alpha-Spec (Spectrin alpha chain), Drosophila melanogaster

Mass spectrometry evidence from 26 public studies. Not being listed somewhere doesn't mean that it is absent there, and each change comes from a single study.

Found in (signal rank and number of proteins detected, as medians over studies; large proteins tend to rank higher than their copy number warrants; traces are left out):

- midgut  #7 of 1400 (3 studies, 5 to 97)
- trachea  #5 of 700 (1 study)
- S2R+ cells  #39 of 4200 (1 study)
- flight muscle  #89 of 2200 (1 study)
- head  #140 of 5300 (3 studies, 21 to 200)
- testis  #180 of 5700 (1 study)
- male accessory gland  #99 of 1500 (1 study)
- prepupa  #280 of 6900 (1 study)
- S2 cells  #130 of 1400 (1 study)
- S2 cells (Drosophila melanogaster with Cricket paralysis virus)  #130 of 1400 (1 study)
- larva  #340 of 5100 (2 studies, 260 to 420)
- whole body  #400 of 3100 (3 studies, 77 to 460)
- preblastoderm embryo extract  #700 of 2500 (1 study)
- embryo  #680 of 1600 (1 study)

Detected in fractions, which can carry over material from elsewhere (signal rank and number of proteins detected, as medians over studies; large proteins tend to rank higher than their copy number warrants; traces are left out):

- brain, mitochondria  #5 of 2000 (1 study)
- ovarian somatic cells, chromatin  #33 of 690 (1 study)
- Kc167 cells, nucleus  #100 of 3600 (1 study)
- S2 cells, lipid droplets  #210 of 4100 (1 study)
- L2-4 cells, chromatin  #260 of 3400 (1 study)
- L2-4 cells, soluble nuclear extract  #330 of 3800 (1 study)
- L2-4 cells, final pellet  #310 of 3300 (1 study)
- embryo, nuclear matrix  #220 of 1300 (1 study)
- L2-4 cells, membranes  #550 of 3900 (1 study)
- L2-4 cells, cytoplasm  #580 of 3300 (1 study)

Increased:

- P. entomophila infection (6 h) vs uninfected [dissected guts of adult male Drosophila melanogaster]: 2.1× (n=5)
- P. entomophila infection (16 h) vs uninfected [dissected guts of adult male Drosophila melanogaster]: 2.3× (n=5)
- P. entomophila infection (16 h) vs uninfected [dissected guts of adult female Drosophila melanogaster]: 3.4× (n=5)
- salm knockdown vs wild type [indirect flight muscles of adult Drosophila melanogaster]: 1.7× (n=2)

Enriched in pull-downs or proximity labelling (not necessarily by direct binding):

- Myc::Ecd del34 pull-down vs mock [anti-Myc immunoprecipitates from Drosophila melanogaster S2 cells]: 4× (n=4)

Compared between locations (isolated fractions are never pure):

- jump muscle vs flight muscle [Drosophila melanogaster]: 1.8× higher (n=2)